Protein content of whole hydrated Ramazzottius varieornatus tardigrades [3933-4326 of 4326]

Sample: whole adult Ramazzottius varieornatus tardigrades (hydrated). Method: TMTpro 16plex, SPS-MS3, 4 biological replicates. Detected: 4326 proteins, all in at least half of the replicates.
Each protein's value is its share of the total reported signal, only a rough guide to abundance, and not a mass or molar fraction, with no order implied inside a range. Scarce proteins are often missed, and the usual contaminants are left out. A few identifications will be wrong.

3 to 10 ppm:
- nad5 (NADH-ubiquinone oxidoreductase chain 5)
- RvY_00008-1 (Calponin-homology (CH) domain-containing protein)
- RvY_00165-1 (Protein sleepless)
- RvY_00343-1 (Anion exchange protein)
- RvY_00370-1 (Fibronectin type-III domain-containing protein)
- RvY_00384-1 (Uncharacterized protein)
- RvY_00411-1 (RRM domain-containing protein)
- RvY_00485-1 (Uncharacterized protein)
- RvY_00513 (Uncharacterized protein)
- RvY_00732-1 (Conserved oligomeric Golgi complex subunit 6)
- RvY_00783-1 (ADP-ribosylation factor-like protein 2)
- RvY_00852-1 (E3 ubiquitin-protein ligase RNF170)
- RvY_00872-1 (Mediator of RNA polymerase II transcription subunit 4)
- RvY_00893-1 (Uncharacterized protein)
- RvY_00935-1 (t-SNARE coiled-coil homology domain-containing protein)
- RvY_00953 (SUEL-type lectin domain-containing protein)
- RvY_01033 (FHA domain-containing protein)
- RvY_01095-1 (RING-type domain-containing protein)
- RvY_01158-1 (Microtubule-associated protein Jupiter)
- RvY_01161-1 (Cyclin-like domain-containing protein)
- RvY_01300-1 (Intradiol ring-cleavage dioxygenases domain-containing protein)
- RvY_01383-1 (RRM domain-containing protein)
- RvY_01532-1 (Myosin motor domain-containing protein)
- RvY_01549-1 (Cadherin domain-containing protein)
- RvY_01750-1 (ER lumen protein-retaining receptor)
- RvY_01966-1 (UDP-glucuronosyltransferase)
- RvY_02021-1 (tRNA (guanine(26)-N(2))-dimethyltransferase)
- RvY_02184-1 (LRRCT domain-containing protein)
- RvY_02213-1 (CDP-diacylglycerol--inositol 3-phosphatidyltransferase)
- RvY_02286-1 (GH18 domain-containing protein)
- RvY_02411-1 (EGF-like domain-containing protein)
- RvY_02517-1 (Uncharacterized protein)
- RvY_02606-1 (Chromatin target of PRMT1 protein C-terminal domain-containing protein)
- RvY_02750-1 (Histone-binding protein RBBP4 N-terminal domain-containing protein)
- RvY_02760-1 (Phosphorylated adapter RNA export protein)
- RvY_02953-1 (28S ribosomal protein S27, mitochondrial)
- RvY_02987-1 (GPI-anchor transamidase)
- RvY_02990-1 (CWC15)
- RvY_03013-1 (FHA domain-containing protein)
- RvY_03170-1 (NCK2)
- RvY_03245-1 (Nicastrin)
- RvY_03302-1 (Mediator of RNA polymerase II transcription subunit 27)
- RvY_03521-1 (EB domain-containing protein)
- RvY_03526-1 (Cadherin domain-containing protein)
- RvY_03656 (phenylalanine 4-monooxygenase)
- RvY_03862 (C2H2-type domain-containing protein)
- RvY_03978 (C2H2-type domain-containing protein)
- RvY_03985-1 (Ras-related protein Rap-2c)
- RvY_04042 (RRM domain-containing protein)
- RvY_04111-1 (Parafibromin)
- RvY_04542-1 (Ras modification protein ERF4)
- RvY_04589-1 (Guanylate kinase/L-type calcium channel beta subunit domain-containing protein)
- RvY_04735-1 (Uncharacterized protein)
- RvY_04751-1 (Purine nucleoside phosphorylase)
- RvY_04816-1 (Uncharacterized protein)
- RvY_04857-1 (Otopetrin)
- RvY_04859-1 (Tyrosine-protein phosphatase non-receptor type 14)
- RvY_04915-1 (SRCR domain-containing protein)
- RvY_05040-1 (Septin)
- RvY_05069-1 (VWFA domain-containing protein)
- RvY_05141-1 ([histone H3]-trimethyl-L-lysine(4) demethylase)
- RvY_05142-1 (Uncharacterized protein)
- RvY_05165-1 (Angiotensin-converting enzyme)
- RvY_05192-1 (DNA replication licensing factor MCM4)
- RvY_05199-1 (Ribosome biogenesis protein NSA2 homolog)
- RvY_05299-1 (Pre-mRNA-splicing factor 18)
- RvY_05315-1 (Prominin-like protein)
- RvY_05322-1 (Polyribonucleotide 5-hydroxyl-kinase Clp1 P-loop domain-containing protein)
- RvY_05334-1 (Uncharacterized protein)
- RvY_05343-1 (V-type proton ATPase subunit S1/VOA1 transmembrane domain-containing protein)
- RvY_05364 (Late endosomal/lysosomal adaptor and MAPK and MTOR activator 5)
- RvY_05365-1 (Glucose-methanol-choline oxidoreductase N-terminal domain-containing protein)
- RvY_05408-1 (Protein kinase domain-containing protein)
- RvY_05432-1 (Fork-head domain-containing protein)
- RvY_05522-1 (Peptidyl-prolyl cis-trans isomerase)
- RvY_05646-1 (Cyclic nucleotide-binding domain-containing protein)
- RvY_05701-1 (Paraoxonase)
- RvY_05732-1 (Protein sleepless)
- RvY_05735-1 (Dystrophin)
- RvY_05744 (Uncharacterized protein)
- RvY_05752-1 (Protein FMC1 homolog)
- RvY_05787-1 (Decapping nuclease)
- RvY_05790 (MD-2-related lipid-recognition domain-containing protein)
- RvY_05878-1 (Ribosome biogenesis protein BOP1 homolog)
- RvY_05892-1 (Extradiol ring-cleavage dioxygenase class III enzyme subunit B domain-containing protein)
- RvY_05906-1 (ER membrane protein complex subunit 10)
- RvY_05963 (Carbohydrate kinase FGGY C-terminal domain-containing protein)
- RvY_05989-1 (PDZ domain-containing protein)
- RvY_06051-1 (Protein HIRA)
- RvY_06053-1 (BMERB domain-containing protein)
- RvY_06069-1 (Major facilitator superfamily associated domain-containing protein)
- RvY_06075 (Uncharacterized protein)
- RvY_06097-1 (Signal recognition particle 19 kDa protein)
- RvY_06134-1 (Uncharacterized protein)
- RvY_06204-1 (RNA (guanine-9-)-methyltransferase domain-containing protein 1)
- RvY_06243-1 (valine--tRNA ligase)
- RvY_06284-1 (Uncharacterized protein)
- RvY_06366-1 (K Homology domain-containing protein)
- RvY_06422-1 (ACB domain-containing protein)
- RvY_06438-1 (C3H1-type domain-containing protein)
- RvY_06439-1 (Beta-catenin-like protein 1 N-terminal domain-containing protein)
- RvY_06647-1 (alpha-1,2-Mannosidase)
- RvY_06718-1 (Kazal-like domain-containing protein)
- RvY_06758 (dolichyl-phosphate-mannose--protein mannosyltransferase)
- RvY_06775-1 (non-specific serine/threonine protein kinase)
- RvY_06919-1 (NUC153 domain-containing protein)
- RvY_07022-1 (Ubiquitin-conjugating enzyme E2 S)
- RvY_07053 (Retinoblastoma-associated protein A-box domain-containing protein)
- RvY_07165-1 (Solute carrier family 25 member 40)
- RvY_07241-1 (FAS1 domain-containing protein)
- RvY_07245-1 (SBF1/SBF2 domain-containing protein)
- RvY_07377 (Proteasome subunit beta)
- RvY_07432-1 (PLD phosphodiesterase domain-containing protein)
- RvY_07474-1 (Uncharacterized protein)
- RvY_07508-1 (WW domain-containing protein)
- RvY_07521 (TGF-beta family profile domain-containing protein)
- RvY_07613-1 (Uncharacterized protein)
- RvY_07684-1 (J domain-containing protein)
- RvY_07686 (GPI inositol-deacylase)
- RvY_07695-1 (Phorbol-ester/DAG-type domain-containing protein)
- RvY_07811-1 (Methyltransferase-like protein 17, mitochondrial)
- RvY_07852-1 (Programmed cell death protein 5)
- RvY_07934-1 (Protein vav)
- RvY_07945-1 (Glycine N-acyltransferase-like protein)
- RvY_07979-1 (AH domain-containing protein)
- RvY_08028-1 (Uncharacterized protein)
- RvY_08106-1 (Chromo domain-containing protein)
- RvY_08112-1 (NAD(+) kinase)
- RvY_08173-1 (Zinc finger homeobox protein 3)
- RvY_08250-1 (Carboxylesterase type B domain-containing protein)
- RvY_08279 (Peptidase M13 C-terminal domain-containing protein)
- RvY_08423-1 (Arginine-glutamic acid dipeptide repeats protein)
- RvY_08493-1 (Rho-GAP domain-containing protein)
- RvY_08632-1 (Protein YIF1)
- RvY_08686-1 (3-beta hydroxysteroid dehydrogenase/isomerase domain-containing protein)
- RvY_08716-1 (C3H1-type domain-containing protein)
- RvY_08729-1 (PLAC domain-containing protein)
- RvY_08737-1 (Syndecan/Neurexin domain-containing protein)
- RvY_08812-1 (5-nucleotidase)
- RvY_08907-1 (Uncharacterized protein)
- RvY_08915 (Insulin-like domain-containing protein)
- RvY_08918-1 (SAP30-binding protein)
- RvY_09131 (EF-hand domain-containing protein)
- RvY_09299-1 (Uncharacterized protein)
- RvY_09308-1 (Vesicle transport protein USE1)
- RvY_09452 (K Homology domain-containing protein)
- RvY_09595-1 (Uncharacterized protein)
- RvY_09696-1 (Major facilitator superfamily associated domain-containing protein)
- RvY_09783-1 (SUEL-type lectin domain-containing protein)
- RvY_09810-1 (Myosin motor domain-containing protein)
- RvY_09834-1 (Calponin-homology (CH) domain-containing protein)
- RvY_09838-1 (Uncharacterized protein)
- RvY_09881 (ABC transporter domain-containing protein)
- RvY_10126-1 (Enoyl-CoA hydratase)
- RvY_10276-1 (USP domain-containing protein)
- RvY_10364-1 (Vacuolar protein sorting-associated protein 18 homolog)
- RvY_10539-1 (RH1 domain-containing protein)
- RvY_10645-1 (Protein asunder)
- RvY_10693-1 (FYVE-type domain-containing protein)
- RvY_10721-1 (Protein quiver)
- RvY_10827-1 (Uncharacterized protein)
- RvY_10901-1 (Folliculin)
- RvY_10995-1 (TLDc domain-containing protein)
- RvY_11035-1 (WH1 domain-containing protein)
- RvY_11107-1 (Transmembrane protein 223)
- RvY_11128 (Uncharacterized protein)
- RvY_11139-1 (TSP C-terminal domain-containing protein)
- RvY_11157-1 (Uncharacterized protein)
- RvY_11197-1 (ADP-ribosylation factor-like protein 5B)
- RvY_11258-1 (Uncharacterized protein)
- RvY_11277-1 (LysM domain-containing protein)
- RvY_11288-1 (ARID domain-containing protein)
- RvY_11301-1 (C2H2-type domain-containing protein)
- RvY_11371-1 (Cationic amino acid transporter C-terminal domain-containing protein)
- RvY_11399-1 (Sodium/hydrogen exchanger)
- RvY_11516-1 (Uncharacterized protein)
- RvY_11639-1 (RRM domain-containing protein)
- RvY_11780-1 (Synaptogyrin)
- RvY_11826 (Purple acid phosphatase)
- RvY_11899-1 (Uncharacterized protein)
- RvY_11909-1 (t-SNARE coiled-coil homology domain-containing protein)
- RvY_12008 (CUT domain-containing protein)
- RvY_12115-1 (BHLH domain-containing protein)
- RvY_12162-1 (Uncharacterized protein)
- RvY_12171-1 (L-Fucosyltransferase)
- RvY_12268 (C-type lectin domain-containing protein)
- RvY_12307 (protein kinase C)
- RvY_12345 (ubiquitinyl hydrolase 1)
- RvY_12367 (Phorbol-ester/DAG-type domain-containing protein)
- RvY_12378-1 (CNNM transmembrane domain-containing protein)
- RvY_12565-1 (Nascent polypeptide-associated complex subunit alpha-like UBA domain-containing protein)
- RvY_12647-1 (Chitin-binding type-2 domain-containing protein)
- RvY_12654-1 (Chitin-binding type-2 domain-containing protein)
- RvY_12669-1 (Dipeptidyl aminopeptidase III)
- RvY_12680 (Uncharacterized protein)
- RvY_12686-1 (MalT-like TPR region domain-containing protein)
- RvY_12703-1 (RNase H type-1 domain-containing protein)
- RvY_12719-1 (Elongator complex protein 2)
- RvY_12798-1 (DUF1279 domain-containing protein)
- RvY_12835-1 (PDZ domain-containing protein)
- RvY_12877-1 (Ecdysone receptor)
- RvY_12935-1 (Large ribosomal subunit protein uL15m)
- RvY_12942-1 (t-SNARE coiled-coil homology domain-containing protein)
- RvY_13015-1 (VASt domain-containing protein)
- RvY_13028-1 (Nucleolar protein 14)
- RvY_13030 (3-5 exonuclease domain-containing protein)
- RvY_13076-1 (NLE domain-containing protein)
- RvY_13145-1 (Transcription initiation factor TFIID subunit 2)
- RvY_13196-1 (TRIP4/RQT4 C2HC5-type zinc finger domain-containing protein)
- RvY_13240 (Calpain catalytic domain-containing protein)
- RvY_13248-1 (P21-activated protein kinase-interacting protein 1-like)
- RvY_13315-1 (Uncharacterized protein)
- RvY_13316-1 (EGF-like domain-containing protein)
- RvY_13361-1 (phenylalanine--tRNA ligase)
- RvY_13446 (SAM-dependent MTase RsmB/NOP-type domain-containing protein)
- RvY_13567 (Chitin-binding type-3 domain-containing protein)
- RvY_13678-1 (MSP domain-containing protein)
- RvY_13774-1 (Trafficking protein particle complex subunit 11 domain-containing protein)
- RvY_13775-1 (Trimethylguanosine synthase)
- RvY_13785-1 (ER membrane protein complex subunit 3)
- RvY_13796-1 (Palmitoyltransferase)
- RvY_13931-1 (GTP cyclohydrolase 1 feedback regulatory protein)
- RvY_13946-1 (RNA helicase)
- RvY_14007-1 (DNA damage-binding protein 1)
- RvY_14037-1 (EGF-like domain-containing protein)
- RvY_14128-1 (Polymerase nucleotidyl transferase domain-containing protein)
- RvY_14293 (Uncharacterized protein)
- RvY_14350-1 (RING-type domain-containing protein)
- RvY_14511-1 (Synaptic plasticity regulator PANTS)
- RvY_14550-1 (DNA mismatch repair protein)
- RvY_14557-1 (EGF-like domain-containing protein)
- RvY_14567-1 (Protein furry)
- RvY_14671-1 (Uncharacterized protein)
- RvY_14732-1 (Nucleolar protein 11 C-terminal domain-containing protein)
- RvY_14748-1 (RWD domain-containing protein)
- RvY_14890-1 (RNA helicase)
- RvY_14904 (Invertebrate defensins family profile domain-containing protein)
- RvY_14939 (Uncharacterized protein)
- RvY_14942 (CUE domain-containing protein)
- RvY_14997-1 (Rho-GAP domain-containing protein)
- RvY_15013-1 (RING-type E3 ubiquitin transferase)
- RvY_15162-1 (C2 domain-containing protein)
- RvY_15216-1 (Caspase family p20 domain-containing protein)
- RvY_15254-1 (RNA helicase)
- RvY_15346-1 (DNA polymerase delta subunit 3)
- RvY_15400-1 (DRBM domain-containing protein)
- RvY_15458-1 (Bicaudal D-related protein homolog)
- RvY_15502-1 (Bystin)
- RvY_15515-1 (RNA 2-O ribose methyltransferase substrate binding domain-containing protein)
- RvY_15522 (Pyrroline-5-carboxylate reductase)
- RvY_15550-1 (Peptidase M3A/M3B catalytic domain-containing protein)
- RvY_15635-1 (CKK domain-containing protein)
- RvY_15705-1 (Major facilitator superfamily (MFS) profile domain-containing protein)
- RvY_15745-1 (C2H2-type domain-containing protein)
- RvY_15799 (Syndecan)
- RvY_15836-1 (EamA domain-containing protein)
- RvY_15948 (Superoxide dismutase copper chaperone)
- RvY_15993-1 (SOD_CuZN8)
- RvY_16012-1 (PAW domain-containing protein)
- RvY_16178-1 (Chitin-binding type-2 domain-containing protein)
- RvY_16532-1 (Vacuolar protein sorting-associated protein 28 homolog)
- RvY_16570-1 (Myb-like domain-containing protein)
- RvY_16763-1 (ATP synthase mitochondrial F1 complex assembly factor 1)
- RvY_16786 (Decapping nuclease)
- RvY_16953-1 (Peptidase M12A domain-containing protein)
- RvY_16955-1 (Peptidase M12A domain-containing protein)
- RvY_16990-1 (Ubiquinone biosynthesis protein COQ4 homolog, mitochondrial)
- RvY_17082-1 (non-specific serine/threonine protein kinase)
- RvY_17287-1 (Uncharacterized protein)
- RvY_17310-1 (superoxide dismutase)
- RvY_17386 (Uncharacterized protein)
- RvY_17551-1 (Small-subunit processome Utp12 domain-containing protein)
- RvY_17624 (FH2 domain-containing protein)
- RvY_17677-1 (Uncharacterized protein)
- RvY_17734-1 (Pre-rRNA-processing protein TSR2 homolog)
- RvY_17746 (Phosphatidylinositol 3-kinase catalytic subunit type 3)
- RvY_17793 (Alpha/beta hydrolase fold-3 domain-containing protein)
- RvY_17814-1 (MARVEL domain-containing protein)
- RvY_17824-1 (RNA helicase)
- RvY_17913-1 (Protein quiver)
- RvY_17962-1 (Transmembrane protein)
- RvY_18104-1 (Integrator complex subunit 2)
- RvY_18117-1 (N-acetylglucosamine-6-phosphate deacetylase)
- RvY_18424-1 (Uncharacterized protein)
- RvY_18472-1 (RNA polymerase-associated protein LEO1)
- RvY_18583 (EF-hand domain-containing protein)
- RvY_18667-1 (Dehydrogenase/reductase SDR family member 11)
- RvY_18757 (Spliceosome-associated protein CWC27 homolog)
- RvY_18830-1 (Cat eye syndrome critical region protein 5)
- RvY_18959-1 (Guanine nucleotide-binding protein G(s) subunit alpha)
- RvY_18978-1 (CSN12-like protein)
- RvY_18981-1 (SUZ domain-containing protein)
- RvY_18999 (HMG box domain-containing protein)
- RvY_19001-1 (Golgi apparatus membrane protein TVP23 homolog)
- RvY_19060-1 (Major facilitator superfamily (MFS) profile domain-containing protein)
- RvY_19185-1 (Small-subunit processome Utp21 domain-containing protein)
- RvY_19219-1 (Protein quiver)
- RvY_19305-2 (Metallothionein)
- RvY_19351-1 (Chitin-binding type-2 domain-containing protein)

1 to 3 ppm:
- RvY_00122-1 (Uncharacterized protein)
- RvY_00299-1 (Uncharacterized protein)
- RvY_00412 (Uncharacterized protein)
- RvY_00625-1 (Protein AAR2 homolog)
- RvY_01068-1 (F-box domain-containing protein)
- RvY_01219-1 (Ubiquitin carboxyl-terminal hydrolase)
- RvY_01428 (Chitin-binding type-2 domain-containing protein)
- RvY_01603-1 (Uncharacterized protein)
- RvY_01664-1 (Palmitoyltransferase)
- RvY_02144-1 (serine--tRNA ligase)
- RvY_02155-1 (Peptidase M12A domain-containing protein)
- RvY_02169-1 (Intimal thickness related receptor IRP domain-containing protein)
- RvY_02316 (Chitin-binding type-2 domain-containing protein)
- RvY_03248-1 (Enhancer of polycomb-like protein)
- RvY_03665-1 (Cysteine-rich secretory protein domain-containing protein)
- RvY_03807-1 (G-protein coupled receptors family 1 profile domain-containing protein)
- RvY_03927-1 (Amidophosphoribosyltransferase)
- RvY_04039-1 (Cathepsin propeptide inhibitor domain-containing protein)
- RvY_04741-1 (SET domain-containing protein)
- RvY_05583-1 (Uncharacterized protein)
- RvY_05804-1 (Uncharacterized protein)
- RvY_05827-1 (Mesoderm development candidate 2)
- RvY_05849-1 (Large ribosomal subunit protein mL44)
- RvY_05964 (Phosphatidic acid phosphatase type 2/haloperoxidase domain-containing protein)
- RvY_06202 (Chitin-binding type-2 domain-containing protein)
- RvY_06616-1 (Chitin-binding type-2 domain-containing protein)
- RvY_06818-1 (Exocyst complex component Sec10-like alpha-helical bundle domain-containing protein)
- RvY_07289-1 (Uncharacterized protein)
- RvY_07314-1 (Cas1p 10 TM acyl transferase domain-containing protein)
- RvY_07472-1 (non-specific serine/threonine protein kinase)
- RvY_07603-1 (EIF-4F 25 kDa subunit)
- RvY_07630-1 (START domain-containing protein)
- RvY_07831 (FAD dependent oxidoreductase domain-containing protein)
- RvY_07889-1 (Pseudouridine synthase II N-terminal domain-containing protein)
- RvY_07909-2 (ATP-dependent RNA helicase)
- RvY_08107-1 (DUF4129 domain-containing protein)
- RvY_08146 (Nucleoporin NUP42)
- RvY_08405 (Kinesin-like protein unc-104)
- RvY_08567-1 (Vps16 C-terminal domain-containing protein)
- RvY_08903 (RING-type domain-containing protein)
- RvY_08913-1 (DNA-directed RNA polymerase subunit)
- RvY_09171-1 (Transmembrane protein 222)
- RvY_09348-1 (Vesicle transport protein GOT1B)
- RvY_09393-1 (EGF-like domain-containing protein)
- RvY_09541-1 (Golgi apparatus membrane protein TVP23 homolog)
- RvY_09606-1 (N(4)-(Beta-N-acetylglucosaminyl)-L-asparaginase)
- RvY_10449 (Replication protein A 14 kDa subunit)
- RvY_10497-1 (Peptidase metallopeptidase domain-containing protein)
- RvY_10528-1 (Annexin)
- RvY_10726-1 (TATA box-binding protein-like 1)
- RvY_10829 (lipoyl(octanoyl) transferase)
- RvY_10918-1 (WAP domain-containing protein)
- RvY_11007 (FAM192A/Fyv6 N-terminal domain-containing protein)
- RvY_11130-1 (Polypeptide N-acetylgalactosaminyltransferase)
- RvY_11297-1 (Dehydrogenase/reductase SDR family member 11)
- RvY_12736-1 (Mitochondrial import receptor subunit TOM22 homolog)
- RvY_12746-1 (Uncharacterized protein)
- RvY_12883-1 (Rho GTPase-activating protein 26)
- RvY_13224-1 (Sushi, von Willebrand factor type A, EGF and pentraxin domain-containing protein 1)
- RvY_13312-1 (Protein sleepless)
- RvY_13325-1 (Chitin-binding type-2 domain-containing protein)
- RvY_13483-1 (beta-N-acetylhexosaminidase)
- RvY_13511-1 (Uncharacterized protein)
- RvY_14107-1 (Pro-corazonin)
- RvY_14131-1 (Phosphatidylserine decarboxylase proenzyme, mitochondrial)
- RvY_14360-1 (Ribosome biogenesis regulatory protein)
- RvY_14460-1 (Mitochondrial ATP synthase regulatory component factor B)
- RvY_14720-1 (FYVE-type domain-containing protein)
- RvY_14944-1 (MARVEL domain-containing protein)
- RvY_14961-1 (Major facilitator superfamily associated domain-containing protein)
- RvY_15414-1 (YTH domain-containing protein)
- RvY_15529-1 (Uncharacterized protein)
- RvY_15757-1 (Cadherin prodomain domain-containing protein)
- RvY_15928-1 (Replication factor C subunit 2)
- RvY_16003-1 (MARVEL domain-containing protein)
- RvY_16017-1 (Golgin subfamily A member 7/ERF4 domain-containing protein)
- RvY_16131-1 (SEA domain-containing protein)
- RvY_16238-1 (Integral membrane protein GPR137B)
- RvY_16523-1 (MYND-type domain-containing protein)
- RvY_16645-1 (Dehydrogenase/reductase SDR family member 11)
- RvY_17014-1 (Protein kinase domain-containing protein)
- RvY_17377-1 (Tetratricopeptide repeat protein 39C)
- RvY_17757 (PHD-type domain-containing protein)
- RvY_17790-1 (1-phosphatidylinositol-3-phosphate 5-kinase)
- RvY_18300 (C2H2-type domain-containing protein)
- RvY_18486 (PIPK domain-containing protein)
- RvY_18891 (Uncharacterized protein)
- RvY_19363-1 (Trehalase)

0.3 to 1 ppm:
- RvY_00570 (Uncharacterized protein)
- RvY_01048-1 (Kazal-like domain-containing protein)
- RvY_01298 (Ig-like domain-containing protein)
- RvY_04154-1 (Glycine N-acyltransferase-like protein)
- RvY_10592-1 (Uncharacterized protein)
- RvY_16739 (Glucose/Sorbosone dehydrogenase domain-containing protein)
- RvY_18987-1 (Elongation factor EFG domain-containing protein)